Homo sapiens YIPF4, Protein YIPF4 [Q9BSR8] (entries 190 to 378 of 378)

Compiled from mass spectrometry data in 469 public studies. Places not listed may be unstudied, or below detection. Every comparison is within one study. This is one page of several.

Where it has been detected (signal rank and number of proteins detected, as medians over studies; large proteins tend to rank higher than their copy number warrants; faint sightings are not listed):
* DKFZ-BT66 cells | no. 3300 of 5700 (1 study)
* LS174T cells | no. 3400 of 6000 (1 study)
* peripheral blood leukocytes | no. 2800 of 4100 (1 study)
* HUVEC | no. 3800 of 7500 (4 studies, 2900 to 4300)
* WaGa cells (Homo sapiens with Merkel cell polyomavirus) | no. 2900 of 4200 (1 study)
* SK-N-BE(2) cells | no. 3900 of 7600 (1 study)
* pericytes | no. 3600 of 6500 (1 study)
* pericytes (Homo sapiens with Severe acute respiratory syndrome coronavirus 2) | no. 3600 of 6500 (1 study)
* RPMI-8226 cells | no. 3500 of 6200 (2 studies, 3100 to 4000)
* interventricular septum | no. 3300 of 5400 (1 study)
* WM239A cells | no. 3800 of 7200 (1 study)
* pericytes (Homo sapiens with Human immunodeficiency virus 1 with Severe acute respiratory syndrome coronavirus 2) | no. 3600 of 6500 (1 study)
* urothelial cells (Homo sapiens with BK polyomavirus) | no. 3900 of 7500 (1 study)
* ovarian tumor | no. 4100 of 8100 (2 studies, 3500 to 4700)
* urothelial cells | no. 3900 of 7500 (1 study)
* double-positive cells | no. 3500 of 5800 (1 study)
* HCT116 cells | no. 3800 of 7000 (12 studies, middle half 3300 to 4200)
* leukemic stem/progenitor cells | no. 4000 of 7800 (1 study)
* dermal lymphatic endothelial cells | no. 3100 of 4600 (1 study)
* BT-474 cells | no. 4100 of 8000 (2 studies, 3700 to 4600)
* colon organoids | no. 4000 of 7500 (1 study)
* neurons | no. 3500 of 5800 (1 study)
* midbrain organoids | no. 3700 of 6300 (1 study)
* HFFF-TERT fibroblasts (Homo sapiens with Human betaherpesvirus 5) | no. 3700 of 6200 (1 study)
* JHOC-5 cells | no. 3900 of 6900 (2 studies, 3300 to 4500)
* cancer cell lines | no. 3800 of 6600 (1 study)
* liver sinusoidal endothelial cells | no. 3900 of 6800 (1 study)
* MM.1S cells | no. 3900 of 6900 (4 studies, 3400 to 4500)
* T cells | no. 3400 of 5400 (1 study)
* HPAF-II cells | no. 3300 of 4900 (1 study)
* OECM-1 cells | no. 3800 of 6700 (1 study)
* KCNR cells | no. 4400 of 8700 (1 study)
* Capan-2 cells | no. 3300 of 4900 (1 study)
* skin organoid epidermis | no. 4000 of 7100 (1 study)
* LS180 cells | no. 5000 of 11000 (1 study)
* SK-MEL-239 cells | no. 3300 of 4700 (1 study)
* HPNE cells | no. 3400 of 4900 (1 study)
* cerebral organoids | no. 3800 of 6100 (2 studies, 3300 to 4300)
* iPSC-derived cardiac cells | no. 4000 of 6800 (1 study)
* A375R cells | no. 3600 of 5600 (1 study)
* VL-17A cells | no. 3800 of 6100 (1 study)
* brain organoids (Homo sapiens with Oropouche virus) | no. 3500 of 5200 (1 study)
* iPSC-derived astrocytes | no. 4000 of 6800 (4 studies, 3200 to 4800)
* temporal cortex | no. 3600 of 5300 (1 study)
* proximal tubular epithelial cells | no. 3900 of 6400 (1 study)
* neutrophils | no. 3400 of 5000 (1 study)
* bladder cancer cell lines | no. 3400 of 4900 (1 study)
* SW620 cells | no. 4100 of 7200 (2 studies, 3400 to 4900)
* LS1034 cells | no. 4300 of 7900 (1 study)
* trophectoderm-like cells | no. 4600 of 8600 (1 study)
* U937 cells | no. 4100 of 6800 (2 studies, 3400 to 4800)
* lung | no. 4600 of 8800 (3 studies, 3000 to 6700)
* renal proximal tubular epithelial cells | no. 4300 of 7500 (1 study)
* UM-UC-3 cells | no. 3500 of 5200 (1 study)
* HEL cells | no. 3700 of 5500 (1 study)
* renal proximal tubular epithelial cells (Homo sapiens with BK polyomavirus) | no. 4300 of 7500 (1 study)
* RKO cells | no. 4200 of 7100 (4 studies, 3400 to 5000)
* BT-20 cells | no. 4500 of 8100 (1 study)
* left ventricle | no. 4200 of 6700 (2 studies, 4100 to 4200)
* DKFZ-BT40 cells | no. 3800 of 5600 (1 study)
* AML cells | no. 4200 of 6600 (1 study)
* synovial membrane | no. 4300 of 7000 (1 study)
* kidney cortex | no. 4100 of 6200 (1 study)
* liver metastasis | no. 4300 of 7000 (1 study)
* BJ-5ta cells | no. 4100 of 6400 (1 study)
* LM2 cells | no. 4500 of 7400 (1 study)
* RC-K8 cells | no. 4600 of 7800 (1 study)
* melanoma | no. 4500 of 7400 (2 studies, 3900 to 5100)
* HFFF-TERT fibroblasts (Homo sapiens with Vaccinia virus) | no. 4000 of 5800 (1 study)
* synovial fibroblasts | no. 4100 of 6000 (1 study)
* 2-cell embryo | no. 4200 of 6100 (1 study)
* Ewing sarcoma cells | no. 4700 of 7300 (1 study)
* mobilized peripheral blood CD34+ cells | no. 5000 of 8300 (1 study)
* SNU-C5 cells (Homo sapiens with Escherichia coli) | no. 5200 of 9100 (1 study)
* SKOV3-IP1 cells | no. 4400 of 6300 (1 study)
* AsPC-1 cells | no. 4500 of 6700 (1 study)
* enteroids | no. 4400 of 6300 (1 study)
* SNU-C5 cells | no. 5000 of 8000 (1 study)
* GAMG cells | no. 4900 of 7400 (1 study)
* foreskin fibroblasts | no. 4800 of 7200 (1 study)
* cultured cancer cells | no. 5300 of 8300 (1 study)
* HMy2.C1R cells | no. 5100 of 7700 (1 study)
* OCI-Ly1 cells | no. 5100 of 7900 (1 study)
* PSN1 cells | no. 5500 of 8900 (1 study)
* HEK293 Flp-In cells | no. 5600 of 8400 (1 study)
* T-REx-293 cells | no. 5800 of 8900 (1 study)
* MDA-MB-468 cells | no. 6700 of 11000 (1 study)

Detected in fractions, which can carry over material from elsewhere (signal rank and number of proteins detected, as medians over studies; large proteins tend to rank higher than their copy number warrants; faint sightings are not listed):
* IMR-90 cells, soluble fraction | no. 85 of 7100 (1 study)
* HEK293T cells, REEP5-positive ER membrane vesicles | no. 190 of 3700 (1 study)
* P493-6 cells, membranes | no. 220 of 2700 (1 study)
* IMR-90 cells, insoluble fraction | no. 490 of 7300 (1 study)
* ARPE-19 cells, early endosomes | no. 380 of 2600 (1 study)
* ARPE-19 cells, late endosomes | no. 420 of 2400 (1 study)
* SK-N-AS cells, plasma membrane | no. 580 of 4400 (1 study)
* HEK293T cells, microsomes | no. 750 of 6400 (1 study)
* IMR-5 cells, plasma membrane | no. 720 of 4500 (1 study)
* SK-N-BE(2)-C cells, plasma membrane | no. 810 of 4900 (1 study)
* lung, extracellular vesicles | no. 510 of 1800 (1 study)
* Kelly cells, plasma membrane | no. 740 of 3400 (1 study)
* HEK293T cells, lysosomes | no. 670 of 2600 (1 study)
* NLF cells, plasma membrane | no. 940 of 4300 (1 study)
* SHEP21N cells, membranes | no. 880 of 3200 (1 study)
* NGP cells, plasma membrane | no. 1200 of 5500 (1 study)
* rhabdomyosarcoma cells, membranes | no. 1100 of 4500 (1 study)
* neuroblastoma xenograft, plasma membrane | no. 1100 of 4300 (1 study)
* SH-SY5Y cells, plasma membrane | no. 1200 of 4600 (1 study)
* NB-EBC1 cells, plasma membrane | no. 1300 of 5000 (1 study)
* glioblastoma cells, mitochondria-associated membranes | no. 1900 of 7500 (1 study)

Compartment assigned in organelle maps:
* Golgi apparatus | U2OS cells, MRC-5 cells, fibroblasts
* golgi apparatus | Flp-In 293 cells, liver, HEK293 cells, SGBS adipocytes
* Golgi apparatus, including endosome and lysosome | HCC827 cells, MCF7 cells, NCI-H322 cells, U251 cells

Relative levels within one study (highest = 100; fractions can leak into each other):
* HCC1419 cells 100, BT-20 cells 86, MCF7 cells 82, HCC38 cells 74, down to CAL-51 cells 52
* SK-N-AS cells 100, CAL-33 cells 65, Jurkat cells 43, HEK293T cells 32
* SNU-387 cells 100, PLC/PRF/5 cells 67, SNU-182 cells 59, HepG2 cells 55, down to HLF cells 24
* SNU-387 cells 100, PLC/PRF/5 cells 68, SNU-182 cells 59, HepG2 cells 56, down to HLF cells 24
* CaOV3 cells 100, SK-OV-3 cells 71, OVSAHO cells 59, NIH:OVCAR-3 cells 48, down to JHOC-5 cells 25
* fractions of HEK293T cells: REEP5-positive ER membrane vesicles 100, microsomes 23, whole 5
* fractions of MDA-MB-231 cells: small extracellular vesicles 100, large extracellular vesicles 80, blebbisomes 55, motile vesicles 15

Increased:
* primary human coronary artery endothelial cells cultured for 7 days; 1% O2 vs 20% O2 for 7 days: 1.8× (n=5)
* cultured human cells; STM METTL3 inhibitor vs DMSO: 1.4× (n=4)
* human HEK293T cells; chronic heat stress 39 °C for 4 days vs 37 °C, Hsp90α knockout: 1.6× (n=3)
* human HEK293T cells; chronic heat stress 39 °C for 4 days vs 37 °C, Hsp90β knockout: 1.6× (n=3)
* human HEK293T cells; NDUFA8 knockout vs wild type: 1.6× (n=3)
* human HEK293T cells; MG132 vs DMSO in complete medium: 2.7× (n=4)
* human HEK293T cells; MG132 vs DMSO in cysteine-free medium: 4.2× (n=4)
* lysosomes purified from human HEK293T cells; LYSET knockout vs wild type: 10× (n=3)
* human HMC3 microglial cells; Torin2 (24 h) vs DMSO: 1.7× (n=3)
* human HT-29 colorectal adenocarcinoma cells; 50 µM mitragynine (24 h) vs DMSO vehicle: 1.7× (n=5)
* induced hepatocytes differentiated from human iPSCs in culture vs human induced pluripotent stem cells; induced hepatocytes vs iPSCs, both control: 1.8× (n=5)
* H9 human embryonic stem cells differentiating into induced neurons by NGN2 induction; day 1 vs day 0 of neuronal differentiation: 1.5× (n=2)
* H9 human embryonic stem cells differentiating into induced neurons by NGN2 induction; day 8 vs day 0 of neuronal differentiation: 1.5× (n=2)
* day-12 induced neurons derived from human H9 embryonic stem cells; ATG12 knockout vs wild type: 1.4× (n=4)
* human iPSC-derived cells carrying doxycycline-inducible NGN2, cultured feeder-free; day 14 of neuronal induction vs undifferentiated iPSCs: 1.6× (n=3)
* human Ff-I01 iPSCs differentiated into hepatocyte-like cells in 2D culture; day 7 of differentiation vs day 0 iPSCs: 1.8× (n=3)
* human Ff-I01 iPSCs differentiated into hepatocyte-like cells in 2D culture; day 9 of differentiation vs day 0 iPSCs: 1.5× (n=3)
* human Ff-I01 iPSCs differentiated into hepatocyte-like cells in 2D culture; day 11 of differentiation vs day 0 iPSCs: 1.7× (n=3)
* human Ff-I01 iPSCs differentiated into hepatocyte-like cells in 2D culture; day 13 of differentiation vs day 0 iPSCs: 3.2× (n=3); this study has 2 more such comparisons
* human JeKo-1 mantle cell lymphoma cells with CRISPR activation; CTL019 CAR-T cells (3 days) vs no CAR-T cells, non-targeting control: 1.8× (n=3)
* lysosomes isolated by Lyso-IP from human K562 CRISPRi cells (total lysosomal extract); ATP6V1E1 knockdown vs non-targeting control: 2.2× (n=3)
* human MCF10A cells; TGF-β1 (10 days) vs untreated: 1.6× (n=2)
* human MDA-MB-231 triple-negative breast cancer cells; radioresistant vs parental (radiosensitive): 4.7× (n=3)
* WHO grade I meningioma tumour tissue from patients; formalin-fixed paraffin-embedded vs fresh frozen preservation: 1.8× (n=8)
* primary human myotubes differentiated in culture from skeletal muscle myoblasts in serum-free medium; IGF1 supplementation vs none, day 8 of differentiation: 1.8× (n=4)
* human OCI-Ly18 diffuse large B cell lymphoma cells; DOT1L inhibitor plus EZH2 inhibitor vs DMSO: 1.6× (n=4)
* human OMM2.5 uveal melanoma cells expressing Cas9 with a doxycycline-inducible CDS2 sgRNA; doxycycline-induced CDS2 knockout vs DMSO vehicle: 1.4× (n=3)
* human pancreatic ductal adenocarcinoma cells; JWJ-01-306 (5 days) vs DMSO: 1.8× (n=3)
* human pancreatic ductal adenocarcinoma cells; sotorasib plus JWJ-01-306 vs sotorasib alone (5 days): 1.7× (n=3)
* pancreatic cells differentiated in vitro from human embryonic stem cell line HUES8; day 59 duct-like organoids vs day 13 pancreatic progenitors: 1.4× (n=3)
* in vitro differentiated human SGBS adipocytes; 10 µM TBBPA vs DMSO (8 days): 1.6× (n=4)
* in vitro differentiated human SGBS adipocytes; 10 µM TCBPA vs DMSO (8 days): 1.5× (n=4)
* human SH-SY5Y neuroblastoma cells; differentiated vs undifferentiated, wild type: 1.5× (n=3)
* human SH-SY5Y neuroblastoma cells; retinoic acid in 10% FBS for 6 days vs undifferentiated: 1.8× (n=3)
* human SH-SY5Y neuroblastoma cells; retinoic acid in 3% FBS for 6 days vs undifferentiated: 1.7× (n=3)
* PMA-differentiated human THP-1 macrophages; MVA infection (12 h) vs mock-infected (12 h): 1.3× (n=2)
* small extracellular vesicles from human triple-negative breast cancer cells; chloroquine vs untreated: 1.3× (n=3)

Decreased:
* human Calu-3 cells; SARS-CoV-2 infection (24 h) vs mock: 1.4× (n=3)
* adipocytes differentiated in culture from stromal vascular fraction cells of human subcutaneous adipose tissue; rosiglitazone vs solvent control: 1.6× (n=7)
* human HEK293 cells; BI03058451 (1 µM, 24 h) vs DMSO: 1.5× (n=3)
* human HEK293 cells; cycloheximide (100 µg/ml, 24 h) vs DMSO: 2.2× (n=3)
* human HEK293 cells; CC-885 (1 µM, 24 h) vs DMSO: 1.6× (n=3)
* extracellular vesicles from human HEK-293T cells; TSPAN2 overexpression vs CD63 overexpression: quantified only in CD63 (n=3)
* hepatic progenitor cells (day 9 of differentiation) derived from human embryonic stem cells; HNF4A DNA-binding domain deletion vs wild type, at day 9: 1.7× (n=4)
* immature hepatocytes (day 16 of differentiation) derived from human embryonic stem cells; HNF4A DNA-binding domain deletion vs wild type, at day 16: 2.1× (n=4)
* human Huh7.5 hepatoma cells transduced with lentivirus; Zika virus infection vs mock, in empty-vector control cells: quantified only in control mock (n=4)
* human Huh7.5 hepatoma cells transduced with lentivirus; dengue virus 2 infection vs mock, in empty-vector control cells: quantified only in control mock (n=5)
* human hiPSC-derived Ngn2-induced neurons vs human hiPSCs; Ngn2-induced neurons (18 days) vs hiPSCs: 3.4× (n=2)
* human KOLF2.1J iPSCs differentiated into neurons in culture; day 14 of neuronal differentiation vs undifferentiated iPSCs: 1.6× (n=5)
* human KOLF2.1J iPSCs differentiated into neurons in culture; day 21 of neuronal differentiation vs undifferentiated iPSCs: 1.6× (n=5)
* human KOLF2.1J iPSCs differentiated into neurons in culture; day 28 of neuronal differentiation vs undifferentiated iPSCs: 2× (n=5)
* human MOLM-14 acute myeloid leukemia cells; 100 nM crenolanib vs DMSO control: 1.4× (n=3)
* human MOLM-14 acute myeloid leukemia cells; crenolanib plus HPI-1 combination vs DMSO control: 1.3× (n=3)
* human SUM159 breast cancer cells; MZ1-resistant vs parental: 1.9× (n=4)
* human U251 glioblastoma cells under continuous temozolomide treatment; temozolomide for 6 days vs untreated: 2.5× (n=5)
* human U251 glioblastoma cells under continuous temozolomide treatment; temozolomide for 10 days vs untreated: 1.7× (n=5)

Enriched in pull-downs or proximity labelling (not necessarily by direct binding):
* anti-Strep pull-downs from human HEK293 Flp-In T-REx cells inducibly expressing SH-tagged bait; SH-SZT2 pull-down (starved) vs SH-GFP pull-down: quantified only in SZT2 starved (n=6)
* anti-GFP BiCAP pull-downs from human HEK293T cells co-expressing V1 and V2 constructs; FAM134B BiCAP pull-down vs control vector pull-down: quantified only in FAM134B (n=3)
* anti-FLAG pull-downs from human HEK293T cells; FLAG-USP19 pull-down vs FLAG-MXRA8 pull-down: 3.8× (n=4)
* anti-FLAG pull-downs from human Huh7 cells expressing FLAG-tagged dengue virus envelope protein; wild-type envelope pull-down vs control pull-down: 7.5× (n=3)
* streptavidin pull-downs of biotinylated proteins from human umbilical vein endothelial cells (HUVEC); Rab3b-APEX2 pull-down vs NES-APEX2 pull-down: quantified only in Rab3b-APEX2 (n=3)
* anti-Cav-1 pull-downs from human XG-21 myeloma cells vs anti-IgG isotype control pull-downs from human XG-21 myeloma cells; Cav-1 pull-down vs IgG isotype control pull-down: quantified only in Cav-1 IP (n=5)

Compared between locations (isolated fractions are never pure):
* Homo sapiens; blood outgrowth endothelial cells vs umbilical vein endothelial cells, both untreated: 2.2× higher (n=3)
* Homo sapiens CD4+ T cells; membrane/organelle fraction vs cytosol, resting cells: 2.8× higher (n=3)
* human HEK293T cells expressing cleavable epitope-tagged REEP5; microsomes vs cell lysate: 3.8× higher (n=3)
* Homo sapiens; HepG2 cells vs PH5CH hepatocytes: 1.6× higher (n=3)
* Homo sapiens iPSC-derived cortical neurons; neurites vs somata, wild-type ZNF804A: 3× lower (n=5)
* Homo sapiens; KURAMOCHI vs CAOV3 cells: 2.1× lower (n=6)
* extracellular vesicles from human MDA-MB-231 breast cancer cells; MoVes vs small EVs: 6.4× lower (n=3)
* human neural stem cells; nucleus vs whole cell input: 1.6× lower (n=4)
* Homo sapiens; whole adipose tissue vs stromal vascular fraction: 1.5× higher (n=7)